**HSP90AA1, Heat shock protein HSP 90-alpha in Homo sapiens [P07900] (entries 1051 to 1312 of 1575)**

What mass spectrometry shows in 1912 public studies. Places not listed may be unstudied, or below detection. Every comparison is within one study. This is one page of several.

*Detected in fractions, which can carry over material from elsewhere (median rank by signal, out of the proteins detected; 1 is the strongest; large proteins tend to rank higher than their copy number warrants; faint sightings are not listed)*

HCA2 fibroblasts, cytosol: no. 14 of 300 (1 study)
LAPC-4 cells, extracellular vesicles: no. 61 of 5600 (1 study)
pancreatic cancer cells, culture medium: no. 30 of 1300 (1 study)
U2OS cells, nucleus: no. 46 of 3100 (1 study)
Ewing sarcoma xenograft tumors, plasma membrane (Homo sapiens with Mus musculus): no. 36 of 1800 (1 study)
lung cancer cell lines, culture medium: no. 54 of 4100 (1 study)
BxPC-3 cells, extracellular vesicles: no. 51 of 3600 (2 studies, 23 to 79)
MCF-7 cells, extracellular vesicles: no. 39 of 2000 (4 studies, 5 to 62)
frontal cortex, aggregate-depleted supernatant: no. 34 of 1500 (1 study)
amniotic mesenchymal stem cells, culture medium: no. 27 of 970 (1 study)
HEK293T cells, extracellular vesicles: no. 42 of 2300 (4 studies, 14 to 83)
glioblastoma cells, culture medium: no. 42 of 2300 (2 studies, 37 to 47)
Caco-2 cells, culture medium: no. 39 of 2000 (1 study)
BV-173 cells, cell surface: no. 44 of 2500 (1 study)
IMR-90 cells, soluble fraction: no. 74 of 7100 (1 study)
virions (Human betaherpesvirus 5 with Homo sapiens): no. 42 of 2300 (2 studies, 27 to 58)
fibroblasts, nucleus (Homo sapiens with Murine respirovirus): no. 73 of 6600 (1 study)
HEK293 cells, nucleoplasm: no. 54 of 3700 (2 studies, 21 to 88)
NCCIT cells, membranes: no. 53 of 3400 (1 study)
DiFi cells, extracellular nanoparticles: no. 33 of 1300 (1 study)
endothelial cells, soluble fraction: no. 21 of 530 (1 study)
HEK293F cells, nucleus: no. 66 of 5100 (1 study)
fibroblasts, nucleus: no. 75 of 6600 (1 study)
angular gyrus, Sarkosyl-soluble fraction: no. 59 of 4000 (1 study)
NGP cells, plasma membrane: no. 69 of 5500 (1 study)
BJ fibroblasts, protein aggregates: no. 36 of 1500 (1 study)
frontal cortex, high-speed pellet: no. 31 of 1100 (1 study)
HCT116 cells, nucleus: no. 52 of 3100 (4 studies, 33 to 650)
IMR-90 cells, insoluble fraction: no. 81 of 7300 (1 study)
HaCaT cells, culture medium: no. 32 of 1100 (3 studies, 8 to 160)
THP-1 macrophages, culture medium: no. 30 of 970 (3 studies, 29 to 42)
pancreatic cancer stem cells, culture medium: no. 36 of 1400 (1 study)
A549 cells, culture medium: no. 37 of 1400 (3 studies, 36 to 48)
fibroblasts, organelles (Homo sapiens with Murine respirovirus): no. 81 of 6700 (1 study)
spinal cord, synaptoneurosomes: no. 74 of 5500 (1 study)
HBEC34-KT cells, culture medium: no. 37 of 1400 (1 study)
H1299 cells, nuclear inclusions: no. 58 of 3300 (1 study)
HEK293 cells, nucleus: no. 35 of 1200 (1 study)
endometrial tumor, extracellular vesicles: no. 31 of 900 (1 study)
MOLM-14 cells, extracellular vesicles: no. 55 of 2800 (1 study)
PC-3 cells, extracellular vesicles: no. 33 of 1000 (3 studies, 29 to 48)
PLB-985 cells, extracellular vesicles: no. 41 of 1500 (1 study)
colorectal cancer cell lines, culture medium: no. 68 of 4100 (1 study)
HepaRG cells, culture medium: no. 27 of 640 (1 study)
engineered vascular tissue, soluble extract: no. 96 of 8100 (1 study)
spinal cord, insoluble fraction: no. 28 of 690 (1 study)
SK-MEL-147 cells, extracellular vesicles: no. 24 of 500 (1 study)
breast cancer bone metastatic cells, Dact1 condensates: no. 36 of 1100 (1 study)
LN-18 cells, culture medium: no. 25 of 510 (1 study)
pancreatic stellate cells, culture medium: no. 51 of 2100 (1 study)
AC16 cells, extracellular vesicles: no. 50 of 2000 (1 study)
appendix, lysosome-enriched fraction: no. 52 of 2100 (1 study)
RL95-2 cells, extracellular vesicles: no. 43 of 1400 (1 study)
frontal cortex, sarkosyl-insoluble fraction: no. 43 of 1400 (2 studies, 42 to 44)
metastatic melanoma tissue, extracellular vesicles: no. 89 of 6000 (1 study)
cerebral cortex, insoluble fraction: no. 40 of 1200 (1 study)
fibroblasts, organelles: no. 97 of 6700 (1 study)
gastric mucus, mucus: no. 37 of 970 (1 study)
pancreatic cancer cell lines, nucleus: no. 63 of 2800 (1 study)
MCF7 cells, membrane and organelle fraction: no. 51 of 1800 (1 study)
HEK293 cells, cytosol: no. 56 of 2200 (2 studies, 1 to 110)
PC-3 cells, membranes: no. 82 of 4600 (1 study)
16HBE14o- cells, microvesicles (Homo sapiens with Mycobacteroides abscessus): no. 82 of 4500 (1 study)
retinal pigment epithelium, mitochondria-enriched fraction: no. 79 of 4100 (1 study)
PLB-985 cells, extracellular vesicles (Homo sapiens with Aspergillus fumigatus): no. 48 of 1500 (1 study)
iPSC-derived motor neurons, synaptosomes: no. 71 of 3300 (1 study)
frontal cortex, extracellular matrix: no. 37 of 900 (1 study)
foreskin fibroblasts, cytoplasm: no. 96 of 5900 (1 study)
HF-TERT fibroblasts, cell surface (Homo sapiens with human cytomegalovirus): no. 52 of 1700 (1 study)
HEK293F cells, microsomes: no. 75 of 3500 (1 study)
16HBE14o- cells, microvesicles: no. 78 of 3800 (1 study)
NBL-S cells, plasma membrane: no. 89 of 4800 (1 study)
HEK293 cells, extracellular vesicles: no. 36 of 770 (1 study)
AMO-1 cells, cell surface: no. 67 of 2600 (3 studies, 50 to 150)
NB-EBC1 cells, plasma membrane: no. 93 of 5000 (1 study)
SW480 cells, culture medium: no. 95 of 5100 (1 study)
MCF7 cells, nucleus: no. 42 of 980 (1 study)
cerebral organoids, extracellular vesicles: no. 48 of 1300 (1 study)
MDA-MB-231 cells, nucleus: no. 92 of 4600 (1 study)
stomach, ultrafiltrate below 10 kDa: no. 56 of 1700 (1 study)
subventricular zone, extracellular matrix: no. 36 of 700 (1 study)
brain white matter, myelin: no. 94 of 4600 (1 study)
Jurkat cells, SMA-resistant membranes: no. 54 of 1500 (1 study)
MDA-MB-231 cells, perchloric acid-soluble fraction: no. 33 of 540 (1 study)
HL-60 cells, SMA-resistant membranes: no. 54 of 1400 (1 study)
rhabdomyosarcoma cells, membranes: no. 98 of 4500 (1 study)
retina, extracellular vesicles: no. 53 of 1300 (1 study)
tumoroids, culture medium: no. 41 of 760 (1 study)
kidney organoids, extracellular matrix: no. 89 of 3500 (1 study)
myoblasts, membranes: no. 82 of 3000 (1 study)
A3.01 cells, extracellular vesicles: no. 43 of 770 (1 study)
HCT116 cells, extracellular vesicles: no. 39 of 630 (1 study)
cerebral cortex, sarkosyl-insoluble fraction: no. 67 of 1800 (1 study)
neutrophils, cytosol: no. 49 of 980 (2 studies, 42 to 56)
NB-19 cells, culture medium: no. 43 of 750 (1 study)
skin, cellular extract: no. 61 of 1500 (1 study)
MM.1S cells, cell surface: no. 87 of 2900 (1 study)
3D bone model, culture medium: no. 77 of 2300 (1 study)
circulating angiogenic cells, culture medium: no. 55 of 1100 (1 study)
HCT116 cells, mitochondria: no. 86 of 2700 (1 study)
SupT1 cells, virions (Homo sapiens with Human immunodeficiency virus 1): no. 32 of 370 (1 study)
red blood cells, membranes: no. 47 of 770 (2 studies, 37 to 57)
engineered vascular tissue, ECM-enriched extract (guanidine): no. 150 of 7800 (1 study)
Kelly cells, culture medium: no. 46 of 690 (1 study)
HUVEC, extracellular vesicles (Homo sapiens with Zika virus): no. 46 of 660 (1 study)
placental mesenchymal stromal cells, extracellular vesicles: no. 53 of 880 (1 study)
HT-1197 cells, amyloid fraction: no. 69 of 1500 (1 study)
hemodialysis filter membrane eluate, eluate: no. 58 of 1000 (1 study)
iPSC-derived astrocytes, culture medium: no. 100 of 3100 (1 study)
SH-SY5Y cells, plasma membrane: no. 130 of 4600 (1 study)
RT4 cells, amyloid fraction: no. 67 of 1300 (1 study)
HPDE H6c7 cells, culture medium: no. 42 of 510 (1 study)
cerebral cortex, microvessels: no. 150 of 6100 (1 study)
IMR-5 cells, plasma membrane: no. 130 of 4500 (1 study)
16HBE14o- cells, extracellular vesicles: no. 55 of 830 (1 study)
AGS cells, extracellular vesicles (Homo sapiens with Helicobacter pylori): no. 76 of 1600 (1 study)
aorta, anion exchange late peak: no. 66 of 1200 (1 study)
umbilical vein endothelial cells, mitochondria: no. 100 of 2900 (1 study)
induced pluripotent stem cells, culture medium: no. 77 of 1600 (1 study)
vascular smooth muscle cells, extracellular vesicles: no. 94 of 2300 (2 studies, 58 to 130)
MDA-MB-231 cells, extracellular vesicles: no. 68 of 1200 (9 studies, middle half 57 to 87)
A549 cells, early endosomes (Homo sapiens with Influenza A virus): no. 170 of 7400 (1 study)
adipocytes, mitochondria: no. 90 of 2000 (1 study)
brain microvessels, microvessels: no. 81 of 1600 (1 study)
SH-SY5Y cells, mitochondria: no. 110 of 3000 (1 study)
Brodmann area 39 cortex, sarkosyl-insoluble fraction: no. 72 of 1200 (1 study)
prefrontal cortex, large extracellular vesicles: no. 68 of 1100 (1 study)
K562 cells, extracellular vesicles: no. 88 of 1700 (2 studies, 85 to 90)
ASC52telo cells, extracellular vesicles: no. 130 of 3700 (1 study)
NLF cells, plasma membrane: no. 140 of 4300 (1 study)
BxPC-3 cells, extracellular vesicles (Homo sapiens with Rattus norvegicus): no. 67 of 960 (1 study)
iPSC-derived astrocytes, extracellular vesicles: no. 130 of 3600 (1 study)
iPSC-derived astrocytes, extracellular vesicles (Homo sapiens with JC polyomavirus): no. 130 of 3600 (1 study)
bronchoalveolar lavage fluid, depleted of abundant proteins: no. 76 of 1200 (2 studies, 22 to 130)
MRC-5 cells, membranes: no. 95 of 1800 (2 studies, 52 to 140)
colorectal cancer organoids, culture medium: no. 140 of 3700 (1 study)
parietal cortex, extracellular matrix: no. 55 of 590 (1 study)
brain microvascular endothelial cells, extracellular vesicles: no. 89 of 1500 (3 studies, 33 to 120)
retina, RIPA buffer extract: no. 150 of 4600 (1 study)
pancreatic cells, culture medium: no. 44 of 370 (1 study)
stomach, ultrafiltrate fraction (<10 kDa): no. 47 of 410 (1 study)
HEK293 cells, exported nanoparticle-condensate complexes: no. 120 of 2500 (1 study)
aorta, anion exchange early peak: no. 80 of 1200 (1 study)
cancer-associated fibroblasts, culture medium: no. 110 of 2300 (2 studies, 96 to 130)
monocyte-derived macrophages, culture medium: no. 71 of 930 (1 study)
dental pulp stem cells, culture medium: no. 110 of 2300 (1 study)
trophectoderm stem cells, nanovesicles: no. 110 of 2100 (1 study)
umbilical vein endothelial cells, mitochondria (Homo sapiens with Acinetobacter baumannii): no. 120 of 2600 (1 study)
lung, soluble fraction: no. 120 of 2300 (1 study)
AGS cells, extracellular vesicles: no. 93 of 1400 (1 study)
brain, extracellular vesicles: no. 120 of 2400 (2 studies, 80 to 170)
PANC-1 cells, culture medium: no. 110 of 2000 (2 studies, 6 to 220)
ascites, extracellular vesicles: no. 100 of 1600 (2 studies, 49 to 160)
U2OS cells, mitochondria-enriched membranes: no. 160 of 3900 (1 study)
keratinocytes, integrin adhesion complexes: no. 98 of 1500 (1 study)
CD4+ T cells, extracellular vesicles: no. 82 of 1000 (1 study)
brain microvascular endothelial cells, extracellular vesicles (Homo sapiens with Escherichia coli): no. 90 of 1200 (1 study)
trophectoderm stem cells, extracellular vesicles: no. 120 of 2300 (1 study)
BEAS-2B cells, nucleus: no. 160 of 3600 (1 study)
placenta, culture medium: no. 50 of 360 (1 study)
blood vessel organoids, secretome: no. 60 of 510 (1 study)
liver, S9 fraction: no. 78 of 850 (1 study)
mesenchymal progenitors, culture medium: no. 37 of 190 (1 study)
activated naive B cells, cytoplasm: no. 64 of 560 (1 study)
HEK293F cells, sucrose cushion pellet: no. 120 of 2000 (1 study)
lung microvascular endothelial cells, culture medium: no. 47 of 300 (1 study)
omentum, extracellular matrix: no. 74 of 730 (1 study)
podocytes, integrin adhesion complexes: no. 46 of 280 (1 study)
K562 cells, SMA-resistant membranes: no. 74 of 710 (1 study)
virions (Zaire ebolavirus with Homo sapiens): no. 160 of 3300 (1 study)
A549 cells, late endosomes (Homo sapiens with Influenza A virus): no. 240 of 7200 (1 study)
HEK293 cells, mitochondria: no. 170 of 3400 (5 studies, 52 to 560)
BEL-1 cells, cell surface: no. 140 of 2300 (1 study)
SK-N-BE(2)-C cells, plasma membrane: no. 200 of 4900 (1 study)
CD14+ monocytes, cell surface: no. 65 of 500 (1 study)
C91/PL cells, virions (Homo sapiens with Human T-lymphotropic virus 1): no. 130 of 2100 (1 study)
liver, mitochondria: no. 65 of 480 (1 study)
NALM-6 cells, SMA-resistant membranes: no. 71 of 580 (1 study)
SH-SY5Y cells, cell surface: no. 140 of 2300 (1 study)
salivary pellicle, 3-min pellicle: no. 62 of 440 (1 study)
lens, urea-insoluble fraction: no. 61 of 400 (1 study)
MCF-7 cells, culture medium: no. 74 of 580 (1 study)
platelets, extracellular vesicles: no. 89 of 810 (1 study)
RPMI 8226 cells, cell surface: no. 170 of 2900 (2 studies, 140 to 200)
Wharton's jelly mesenchymal stem cells, culture medium: no. 35 of 120 (1 study)
SK-OV-3 cells, extracellular vesicles: no. 110 of 1200 (1 study)
liver, microsomes: no. 200 of 3800 (1 study)
amniotic fluid, extracellular vesicles: no. 190 of 3400 (3 studies, 140 to 360)
HaCaT cells, cell surface: no. 110 of 1100 (1 study)
HFFF-TERT fibroblasts, cell surface: no. 140 of 1900 (2 studies, 140 to 150)
HepG2 cells, culture medium: no. 110 of 1100 (1 study)
adipocytes, culture medium: no. 130 of 1600 (1 study)
SUP-B15 cells, cell surface: no. 160 of 2300 (1 study)
ARH-77 cells, cell surface: no. 170 of 2500 (1 study)
ARPE-19 cells, extracellular vesicles: no. 140 of 1700 (1 study)
brain, extracellular matrix: no. 120 of 1200 (1 study)
keratinocytes, culture medium: no. 130 of 1400 (2 studies, 49 to 210)
IMR-90 cells, lysosomes: no. 120 of 1300 (1 study)
spinal microtissues, culture medium: no. 99 of 830 (1 study)
liver, RIPA-soluble fraction: no. 160 of 2200 (1 study)
cerebral cortex, synaptosomes: no. 100 of 840 (1 study)
SK-N-AS cells, plasma membrane: no. 230 of 4400 (1 study)
aorta, heparin cation exchange peak: no. 150 of 1900 (1 study)
red blood cells, membrane vesicles: no. 71 of 410 (1 study)
HAP1 cells, mitochondria: no. 180 of 2700 (1 study)
MCF10A cells, extracellular vesicles: no. 120 of 1000 (3 studies, 45 to 160)
kidney machine perfusate, depleted of abundant proteins: no. 89 of 600 (1 study)
L363 cells, cell surface: no. 200 of 3000 (1 study)
RS4;11 cells, cell surface: no. 190 of 2600 (1 study)
breast milk, milk serum: no. 53 of 200 (1 study)
platelets, secretome: no. 160 of 1900 (1 study)
lung fibroblasts, extracellular matrix: no. 110 of 850 (1 study)
kidney tubulointerstitium, cellular fraction: no. 170 of 2000 (1 study)
PANC-1 cells, extracellular vesicles: no. 190 of 2500 (1 study)
cingulate gyrus, sarkosyl-insoluble fraction: no. 120 of 1100 (1 study)
cancer-associated myofibroblasts, culture medium: no. 120 of 1000 (1 study)
CD8+ T cells, extracellular vesicles: no. 91 of 580 (1 study)
aorta, whole extract: no. 130 of 1200 (1 study)
P493-6 cells, membranes: no. 200 of 2700 (1 study)
liver, low-speed pellet: no. 230 of 3600 (1 study)
bronchial epithelial cells, apical secretome: no. 86 of 500 (1 study)
dermal fibroblasts, culture medium: no. 150 of 1500 (2 studies, 140 to 160)
mesenchymal stem cells, culture medium: no. 120 of 950 (1 study)
fibroblasts, virions (human cytomegalovirus with Homo sapiens): no. 78 of 400 (1 study)
primary NK cells, extracellular vesicles: no. 160 of 1700 (1 study)
SEM cells, cell surface: no. 190 of 2400 (1 study)
substantia nigra, synaptosomes: no. 130 of 1100 (1 study)
T98G cells, culture medium: no. 86 of 450 (1 study)
adipose-derived mesenchymal stromal cells, culture medium: no. 120 of 880 (3 studies, 100 to 130)
primary hepatocytes, culture medium: no. 120 of 870 (1 study)
hippocampus, RIPA buffer extract: no. 260 of 4200 (1 study)
REH cells, nucleus: no. 150 of 1400 (1 study)
aortic valve, extracellular vesicles: no. 130 of 900 (1 study)
A549 cells, cytosol: no. 61 of 210 (1 study)
Kelly cells, plasma membrane: no. 250 of 3400 (1 study)
regulatory T cells, extracellular vesicles: no. 120 of 840 (1 study)
natural killer cells, extracellular vesicles: no. 110 of 700 (1 study)
middle frontal gyrus, membranes: no. 180 of 1700 (1 study)
iPSC-derived cardiomyocytes, culture medium: no. 170 of 1500 (1 study)
leukocyte- and platelet-rich fibrin, culture medium: no. 130 of 900 (1 study)
plasma cells, cell surface: no. 260 of 3500 (1 study)
endothelial cell-pericyte junctions, cell-cell junctions: no. 110 of 630 (1 study)
breast adipose tissue, extracellular vesicles: no. 210 of 2300 (1 study)
carotid atherosclerotic plaque, extracellular vesicles: no. 140 of 980 (2 studies, 84 to 200)
RPE1 cells, DNA-protein cross-links: no. 210 of 2200 (1 study)
breast, extracellular matrix: no. 110 of 540 (1 study)
HPDE6-C7 cells, cell-derived extracellular matrix: no. 110 of 570 (1 study)
fibroblasts, mitochondria-enriched membranes: no. 260 of 3100 (1 study)
glioma cells, extracellular vesicles: no. 150 of 980 (1 study)
HL-60 cells, nucleus: no. 190 of 1600 (2 studies, 39 to 350)
fibroblasts, culture medium: no. 110 of 510 (2 studies, 91 to 130)
TOM-1 cells, cell surface: no. 240 of 2300 (1 study)
glomerulus, cellular fraction: no. 230 of 2300 (1 study)
T24 cells, extracellular matrix: no. 150 of 880 (1 study)
hippocampus, lysis buffer extract: no. 320 of 4300 (1 study)
HEK293 cells, polysome fractions 9-10: no. 270 of 2900 (1 study)
MRC-5 cells, extracellular vesicles: no. 150 of 860 (2 studies)
cardiac progenitor cells, extracellular vesicles: no. 160 of 960 (2 studies, 100 to 220)
U2OS cells, mitochondrial membranes: no. 320 of 3600 (1 study)
hTERT-RPE1 cells, culture medium: no. 120 of 540 (1 study)
osteochondral explant culture medium, culture medium: no. 110 of 450 (1 study)
trophectoderm stem cells, cell surface: no. 170 of 1000 (1 study)